HTD2 Hydroxyacyl-thioester dehydratase type 2, mitochondrial in Saccharomyces cerevisiae

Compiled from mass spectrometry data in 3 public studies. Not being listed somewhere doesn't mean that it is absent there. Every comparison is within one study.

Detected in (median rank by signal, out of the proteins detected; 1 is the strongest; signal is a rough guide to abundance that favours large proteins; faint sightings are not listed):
- cultured cells	no. 2800 of 4400 (1 study)

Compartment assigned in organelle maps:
- mitochondrion	yeast cells

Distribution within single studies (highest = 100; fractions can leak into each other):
- fractions of cultured cells: 3,000 g pellet 100, 1,000 g pellet 68, 6,000 g pellet 17

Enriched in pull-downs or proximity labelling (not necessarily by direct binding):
- streptavidin pull-downs from biotin-labelled Saccharomyces cerevisiae cells treated with rapamycin (200 ng/ml, 30 min); TurboID-V5-Rts3 vs TurboID-V5-Envy: 3x (n=3)